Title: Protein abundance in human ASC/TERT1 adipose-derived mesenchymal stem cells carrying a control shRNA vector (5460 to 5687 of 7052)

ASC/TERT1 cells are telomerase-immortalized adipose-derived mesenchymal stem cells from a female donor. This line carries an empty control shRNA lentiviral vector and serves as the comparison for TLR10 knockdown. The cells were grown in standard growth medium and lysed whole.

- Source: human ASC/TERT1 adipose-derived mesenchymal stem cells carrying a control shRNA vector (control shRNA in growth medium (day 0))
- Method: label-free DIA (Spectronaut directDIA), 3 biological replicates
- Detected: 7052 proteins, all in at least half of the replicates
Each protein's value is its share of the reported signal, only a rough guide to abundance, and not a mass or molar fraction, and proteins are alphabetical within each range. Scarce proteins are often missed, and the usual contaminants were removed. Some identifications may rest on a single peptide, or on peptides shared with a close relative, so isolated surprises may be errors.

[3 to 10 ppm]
Gene	Protein id	Protein
ABCA9	Q8IUA7	ATP-binding cassette sub-family A member 9
ABHD17B	Q5VST6	Alpha/beta hydrolase domain-containing protein 17B
ACAD10	Q6JQN1	Acyl-CoA dehydrogenase family member 10
ACBD5	Q5T8D3	Acyl-CoA-binding domain-containing protein 5
ACSS1	Q9NUB1	Acetyl-coenzyme A synthetase 2-like, mitochondrial
AFTPH	Q6ULP2	Aftiphilin
AGPAT4	Q9NRZ5	1-acyl-sn-glycerol-3-phosphate acyltransferase delta
ALS2	Q96Q42	Alsin
AP3M2	P53677	AP-3 complex subunit mu-2
AP4B1	Q9Y6B7	AP-4 complex subunit beta-1
APOBEC3A/APOBEC3B	P31941	DNA dC->dU-editing enzyme APOBEC-3A
ARHGAP23	Q9P227	Rho GTPase-activating protein 23
ARL6	Q9H0F7	ADP-ribosylation factor-like protein 6
ATAD3B	Q5T9A4	ATPase family AAA domain-containing protein 3B
ATG2B	Q96BY7	Autophagy-related protein 2 homolog B
B4GALT4	O60513	Beta-1,4-galactosyltransferase 4
BBS9	Q3SYG4	Protein PTHB1
BGN	P21810	Biglycan
BRAT1	Q6PJG6	Integrator complex assembly factor BRAT1
BRI3	O95415	Membrane protein BRI3
BTD	P43251	Biotinidase
C14orf119	Q9NWQ9	Uncharacterized protein C14orf119
C6orf89	Q6UWU4	Bombesin receptor-activated protein C6orf89
CACTIN	Q8WUQ7	Splicing factor Cactin
CALCOCO1	Q9P1Z2	Calcium-binding and coiled-coil domain-containing protein 1
CAMLG	P49069	Guided entry of tail-anchored proteins factor CAMLG
CARD6	Q9BX69	Caspase recruitment domain-containing protein 6
CASKIN2	Q8WXE0	Caskin-2
CCDC51	Q96ER9	Mitochondrial potassium channel
CCDC9	Q9Y3X0	Coiled-coil domain-containing protein 9
CCNH	P51946	Cyclin-H
CDC42EP2	O14613	Cdc42 effector protein 2
CDK12	Q9NYV4	Cyclin-dependent kinase 12
CDK19	Q9BWU1	Cyclin-dependent kinase 19
CDK2AP1	O14519	Cyclin-dependent kinase 2-associated protein 1
CDKN1A	P38936	Cyclin-dependent kinase inhibitor 1
CEMIP2	Q9UHN6	Cell surface hyaluronidase CEMIP2
CFAP298	P57076	Cilia- and flagella-associated protein 298
CHCHD7	Q9BUK0	Coiled-coil-helix-coiled-coil-helix domain-containing protein 7
CHKB	Q9Y259	Choline/ethanolamine kinase
CHPF	Q8IZ52	Chondroitin sulfate synthase 2
CLCN6	P51797	H(+)/Cl(-) exchange transporter 6
CLEC2B	Q92478	C-type lectin domain family 2 member B
CLMN	Q96JQ2	Calmin
CRADD	P78560	Death domain-containing protein CRADD
CREBBP	Q92793	CREB-binding protein
CRTC2	Q53ET0	CREB-regulated transcription coactivator 2
CTDSPL2	Q05D32	CTD small phosphatase-like protein 2
CTU1	Q7Z7A3	Cytoplasmic tRNA 2-thiolation protein 1
CUEDC2	Q9H467	CUE domain-containing protein 2
DDHD1	Q8NEL9	Phospholipase DDHD1
DDX31	Q9H8H2	ATP-dependent DNA helicase DDX31
DNAAF5	Q86Y56	Dynein axonemal assembly factor 5
DNAJB14	Q8TBM8	DnaJ homolog subfamily B member 14
DNMT1	P26358	DNA (cytosine-5)-methyltransferase 1
DOCK11	Q5JSL3	Dedicator of cytokinesis protein 11
DYNC2H1	Q8NCM8	Cytoplasmic dynein 2 heavy chain 1
EIF5A2	Q9GZV4	Eukaryotic translation initiation factor 5A-2
ELP6	Q0PNE2	Elongator complex protein 6
ERCC6	Q03468	DNA excision repair protein ERCC-6
EXD2	Q9NVH0	Exonuclease 3'-5' domain-containing protein 2
FAM210A	Q96ND0	Protein FAM210A
FDX1	P10109	Adrenodoxin, mitochondrial
FILIP1	Q7Z7B0	Filamin-A-interacting protein 1
FRAS1	Q86XX4	Extracellular matrix organizing protein FRAS1
FRMD6	Q96NE9	FERM domain-containing protein 6
FYTTD1	Q96QD9	UAP56-interacting factor
GAS8	O95995	Dynein regulatory complex subunit 4
GIPC2	Q8TF65	PDZ domain-containing protein GIPC2
GPR180	Q86V85	Integral membrane protein GPR180
GTF2E1	P29083	General transcription factor IIE subunit 1
GTF2E2	P29084	Transcription initiation factor IIE subunit beta
GXYLT1	Q4G148	Glucoside xylosyltransferase 1
GYPC	P04921	Glycophorin-C
HAX1	O00165	HCLS1-associated protein X-1
HGSNAT	Q68CP4	Heparan-alpha-glucosaminide N-acetyltransferase
HMGN3	Q15651	High mobility group nucleosome-binding domain-containing protein 3
HMGN5	P82970	High mobility group nucleosome-binding domain-containing protein 5
HSD17B7	P56937	3-keto-steroid reductase/17-beta-hydroxysteroid dehydrogenase 7
IBTK	Q9P2D0	Inhibitor of Bruton tyrosine kinase
INPP5K	Q9BT40	Inositol polyphosphate 5-phosphatase K
INTS1	Q8N201	Integrator complex subunit 1
INTS8	Q75QN2	Integrator complex subunit 8
IPO13	O94829	Importin-13
ITFG1	Q8TB96	T-cell immunomodulatory protein
KCTD9	Q7L273	BTB/POZ domain-containing protein KCTD9
KDM3B	Q7LBC6	Lysine-specific demethylase 3B
KIAA0930	Q6ICG6	Uncharacterized protein KIAA0930
KIF7	Q2M1P5	Kinesin-like protein KIF7
KNDC1	Q76NI1	Kinase non-catalytic C-lobe domain-containing protein 1
LMOD1	P29536	Leiomodin-1
LOXL4	Q96JB6	Lysyl oxidase homolog 4
LRIF1	Q5T3J3	Ligand-dependent nuclear receptor-interacting factor 1
LRRC14	Q15048	Leucine-rich repeat-containing protein 14
LRRC17	Q8N6Y2	Leucine-rich repeat-containing protein 17
LRRC41	Q15345	Leucine-rich repeat-containing protein 41
LRRC58	Q96CX6	Leucine-rich repeat-containing protein 58
LYSMD2	Q8IV50	LysM and putative peptidoglycan-binding domain-containing protein 2
LYST	Q99698	Lysosomal-trafficking regulator
MARF1	Q9Y4F3	Meiosis regulator and mRNA stability factor 1
MAX	P61244	Protein max
MBOAT2	Q6ZWT7	Membrane-bound glycerophospholipid O-acyltransferase 2
MCC	P23508	Colorectal mutant cancer protein
METTL16	Q86W50	RNA N(6)-adenosine-methyltransferase METTL16
MGRN1	O60291	E3 ubiquitin-protein ligase MGRN1
MIDEAS	Q6PJG2	Mitotic deacetylase-associated SANT domain protein
MORC3	Q14149	MORC family CW-type zinc finger protein 3
MRPS30	Q9NP92	Large ribosomal subunit protein mL65
MSRA	Q9UJ68	Mitochondrial peptide methionine sulfoxide reductase
MTMR10	Q9NXD2	Myotubularin-related protein 10
MTMR14	Q8NCE2	Phosphatidylinositol-3,5-bisphosphate 3-phosphatase MTMR14
MTPAP	Q9NVV4	Poly(A) RNA polymerase, mitochondrial
MTX3	Q5HYI7	Metaxin-3
MYPN	Q86TC9	Myopalladin
NAA80	Q93015	N-alpha-acetyltransferase 80
NACA4P	Q9BZK3	Putative nascent polypeptide-associated complex subunit alpha-like protein
NCAM2	O15394	Neural cell adhesion molecule 2
NCOA2	Q15596	Nuclear receptor coactivator 2
NCOR1	O75376	Nuclear receptor corepressor 1
NDUFAF4	Q9P032	NADH dehydrogenase [ubiquinone] 1 alpha subcomplex assembly factor 4
NDUFB6	O95139	NADH dehydrogenase [ubiquinone] 1 beta subcomplex subunit 6
NFATC1	O95644	Nuclear factor of activated T-cells, cytoplasmic 1
NFIA	Q12857	Nuclear factor 1 A-type
NFIB	O00712	Nuclear factor 1 B-type
NME6	O75414	Nucleoside diphosphate kinase 6
NR2F2	P24468	COUP transcription factor 2
NT5C3B	Q969T7	7-methylguanosine phosphate-specific 5'-nucleotidase
NT5DC1	Q5TFE4	5'-nucleotidase domain-containing protein 1
OTOF	Q9HC10	Otoferlin
PACS2	Q86VP3	Phosphofurin acidic cluster sorting protein 2
PARG	Q86W56	Poly(ADP-ribose) glycohydrolase
PARP16	Q8N5Y8	Protein mono-ADP-ribosyltransferase PARP16
PAXX	Q9BUH6	Protein PAXX
PCBD2	Q9H0N5	Pterin-4-alpha-carbinolamine dehydratase 2
PCLO	Q9Y6V0	Protein piccolo
PCYOX1L	Q8NBM8	Prenylcysteine oxidase 1-like
PEX6	Q13608	Peroxisomal ATPase PEX6
PGPEP1	Q9NXJ5	Pyroglutamyl-peptidase 1
PHKA1	P46020	Phosphorylase b kinase regulatory subunit alpha, skeletal muscle isoform
PI4K2B	Q8TCG2	Phosphatidylinositol 4-kinase type 2-beta
PIGN	O95427	GPI ethanolamine phosphate transferase 1
PIP5K1C	O60331	Phosphatidylinositol 4-phosphate 5-kinase type-1 gamma
PKLR	P30613	Pyruvate kinase PKLR
PLCL2	Q9UPR0	Inactive phospholipase C-like protein 2
PLEKHA3	Q9HB20	Pleckstrin homology domain-containing family A member 3
PNO1	Q9NRX1	RNA-binding protein PNO1
POLE4	Q9NR33	DNA polymerase epsilon subunit 4
POLR2D	O15514	DNA-directed RNA polymerase II subunit RPB4
POLR3B	Q9NW08	DNA-directed RNA polymerase III subunit RPC2
POMK	Q9H5K3	Protein O-mannose kinase
PPIL2	Q13356	RING-type E3 ubiquitin-protein ligase PPIL2
PPTC7	Q8NI37	Protein phosphatase PTC7 homolog
PRICKLE2	Q7Z3G6	Prickle-like protein 2
PRMT6	Q96LA8	Protein arginine N-methyltransferase 6
PTDSS1	P48651	Phosphatidylserine synthase 1
PTGES	O14684	Prostaglandin E synthase
RALBP1	Q15311	RalA-binding protein 1
RALGPS2	Q86X27	Ras-specific guanine nucleotide-releasing factor RalGPS2
RAPGEF6	Q8TEU7	Rap guanine nucleotide exchange factor 6
RASSF1	Q9NS23	Ras association domain-containing protein 1
REL	Q04864	Proto-oncogene c-Rel
RELL1	Q8IUW5	RELT-like protein 1
REPS2	Q8NFH8	RalBP1-associated Eps domain-containing protein 2
RERE	Q9P2R6	Arginine-glutamic acid dipeptide repeats protein
RETSAT	Q6NUM9	All-trans-retinol 13,14-reductase
RIOK1	Q9BRS2	Serine/threonine-protein kinase RIO1
RNF34	Q969K3	E3 ubiquitin-protein ligase RNF34
ROR1	Q01973	Inactive tyrosine-protein kinase transmembrane receptor ROR1
RPP21	Q9H633	Ribonuclease P protein subunit p21
RSF1	Q96T23	Remodeling and spacing factor 1
SAP30L	Q9HAJ7	Histone deacetylase complex subunit SAP30L
SBNO1	A3KN83	Protein strawberry notch homolog 1
SENP1	Q9P0U3	Sentrin-specific protease 1
SETD1A	O15047	Histone-lysine N-methyltransferase SETD1A
SH2B1	Q9NRF2	SH2B adapter protein 1
SH3BP2	P78314	SH3 domain-binding protein 2
SHKBP1	Q8TBC3	SH3KBP1-binding protein 1
SIK2	Q9H0K1	Serine/threonine-protein kinase SIK2
SIX5	Q8N196	Homeobox protein SIX5
SLFN11	Q7Z7L1	Schlafen family member 11
SLU7	O95391	Pre-mRNA-splicing factor SLU7
SMARCD2	Q92925	SWI/SNF-related matrix-associated actin-dependent regulator of chromatin subfamily D member 2
SOD3	P08294	Extracellular superoxide dismutase [Cu-Zn]
SORBS1	Q9BX66	Sorbin and SH3 domain-containing protein 1
SP140L	Q9H930	Nuclear body protein SP140-like protein
SPG7	Q9UQ90	Mitochondrial inner membrane m-AAA protease component paraplegin
SRPX2	O60687	Sushi repeat-containing protein SRPX2
SYNC	Q9H7C4	Syncoilin
TAF5	Q15542	Transcription initiation factor TFIID subunit 5
TCF3	P15923	Transcription factor E2-alpha
TDRD7	Q8NHU6	Tudor domain-containing protein 7
TEPSIN	Q96N21	AP-4 complex accessory subunit Tepsin
TFAM	Q00059	Transcription factor A, mitochondrial
THBS4	P35443	Thrombospondin-4
THEM6	Q8WUY1	Protein THEM6
TMCO3	Q6UWJ1	Transmembrane and coiled-coil domain-containing protein 3
TMEM168	Q9H0V1	Transmembrane protein 168
TPST1	O60507	Protein-tyrosine sulfotransferase 1
TRAPPC2/TRAPPC2B	P0DI81	Trafficking protein particle complex subunit 2
TRGC2/TRGC1	P03986	T cell receptor gamma constant 2
TRIM33	Q9UPN9	E3 ubiquitin-protein ligase TRIM33
TRRAP	Q9Y4A5	Transformation/transcription domain-associated protein
TSR3	Q9UJK0	18S rRNA aminocarboxypropyltransferase
TTC21B	Q7Z4L5	Tetratricopeptide repeat protein 21B
TTC28	Q96AY4	Tetratricopeptide repeat protein 28
TTLL6	Q8N841	Tubulin polyglutamylase TTLL6
TYK2	P29597	Non-receptor tyrosine-protein kinase TYK2
UBE2F	Q969M7	NEDD8-conjugating enzyme UBE2F
UBE2J1	Q9Y385	Ubiquitin-conjugating enzyme E2 J1
UBL7	Q96S82	Ubiquitin-like protein 7
UCKL1	Q9NWZ5	Uridine-cytidine kinase-like 1
URB2	Q14146	Unhealthy ribosome biogenesis protein 2 homolog
WDFY3	Q8IZQ1	WD repeat and FYVE domain-containing protein 3
WDR37	Q9Y2I8	WD repeat-containing protein 37
WDR41	Q9HAD4	WD repeat-containing protein 41
WDR7	Q9Y4E6	WD repeat-containing protein 7
XPA	P23025	DNA repair protein complementing XP-A cells
XYLT2	Q9H1B5	Xylosyltransferase 2
YME1L1	Q96TA2	ATP-dependent zinc metalloprotease YME1L1
ZKSCAN1	P17029	Zinc finger protein with KRAB and SCAN domains 1
ZMIZ1	Q9ULJ6	Zinc finger MIZ domain-containing protein 1
ZNF384	Q8TF68	Zinc finger protein 384
ZNF512	Q96ME7	Zinc finger protein 512
ZNF608	Q9ULD9	Zinc finger protein 608
ZNF609	O15014	Zinc finger protein 609
ZNF629	Q9UEG4	Zinc finger protein 629
ZNF800	Q2TB10	Zinc finger protein 800
ZNHIT3	Q15649	Zinc finger HIT domain-containing protein 3